SOX11 co-immunoprecipitation versus IgG control in human Granta-519 mantle cell lymphoma cells

SOX11 is a transcription factor of the SoxC family that is aberrantly expressed in mantle cell lymphoma but not in normal mature B cells. Granta-519 cells, a SOX11-positive mantle cell lymphoma line, were crosslinked with formaldehyde. Proteins were then immunoprecipitated with an anti-SOX11 antibody or with control IgG. Because of the crosslinking, co-purifying proteins can include indirect and chromatin-associated partners as well as direct binders.

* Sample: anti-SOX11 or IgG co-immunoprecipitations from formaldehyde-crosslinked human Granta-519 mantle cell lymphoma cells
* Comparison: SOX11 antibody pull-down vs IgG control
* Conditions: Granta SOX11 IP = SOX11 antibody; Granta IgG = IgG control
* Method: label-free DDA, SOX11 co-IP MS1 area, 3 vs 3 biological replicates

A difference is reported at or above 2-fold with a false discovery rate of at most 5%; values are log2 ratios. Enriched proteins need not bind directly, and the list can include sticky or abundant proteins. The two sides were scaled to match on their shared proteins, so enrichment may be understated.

Of 196 proteins tested, 36 were enriched.

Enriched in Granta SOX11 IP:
* KHSRP: +2.2, 3/3 agree
* H2AC20: +1.8, 3/3 agree
* SRSF3: +1.7, 3/3 agree
* SFPQ: +1.6, 3/3 agree
* HNRNPK: +1.5, 3/3 agree
* PTBP1: +1.4, 3/3 agree
* HNRNPU: +1.4, 3/3 agree
* HNRNPA2B1: +1.4, 3/3 agree
* ALYREF: +1.4, 3/3 agree
* HNRNPA1: +1.4, 3/3 agree
* FUS: +1.3, 3/3 agree
* HNRNPD: +1.2, 3/3 agree
* HNRNPA3: +1.2, 3/3 agree

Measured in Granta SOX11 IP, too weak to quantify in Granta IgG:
* SOX11: 3/3 replicates
* EIF4B: 3/3 replicates
* HNRNPL: 3/3 replicates
* HNRNPM: 3/3 replicates
* SRSF2: 3/3 replicates
* EWSR1: 3/3 replicates
* DDX17: 3/3 replicates
* HNRNPAB: 3/3 replicates
* HNRNPDL: 3/3 replicates
* EIF4A2: 3/3 replicates
* EIF4A1: 3/3 replicates
* RBMX: 3/3 replicates
* HNRNPF: 3/3 replicates
* SAMHD1: 3/3 replicates
* MATR3: 3/3 replicates
* ELAVL1: 3/3 replicates
* PCBP2: 3/3 replicates
* SRSF1: 3/3 replicates
* XRCC6: 3/3 replicates
* RPL10A: 3/3 replicates
* PAWR: 3/3 replicates
* RDX: 3/3 replicates
* EZR: 3/3 replicates

SOX11 was detected only in the SOX11 pull-down. The proteins enriched alongside it are mostly hnRNPs and SR splicing factors, together with the translation initiation factors EIF4A1, EIF4A2 and EIF4B. Histone H2A enrichment fits co-precipitation of crosslinked chromatin, and these abundant RNA-binding proteins commonly co-purify with nuclear baits, so they need not be direct partners.